Title: SFMBT1 SAM domain-containing protein in Gallus gallus

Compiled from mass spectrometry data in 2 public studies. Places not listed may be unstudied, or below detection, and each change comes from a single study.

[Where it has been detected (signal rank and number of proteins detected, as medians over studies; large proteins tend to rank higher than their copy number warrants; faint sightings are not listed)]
* chondrogenic micromass culture	rank 2200 of 5900 (1 study)

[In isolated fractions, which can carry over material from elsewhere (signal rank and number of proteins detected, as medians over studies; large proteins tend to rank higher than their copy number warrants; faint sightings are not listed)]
* DT40 cells, chromatin	rank 350 of 4200 (1 study)

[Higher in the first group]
* chondrogenic micromass cultures from chicken embryonic limb bud chondroprogenitor cells | day 15 vs day 1 of chondrogenic culture | 2x (n=3)
* chondrogenic micromass cultures from chicken embryonic limb bud chondroprogenitor cells | day 6 vs day 1 of chondrogenic culture | 1.8x (n=3)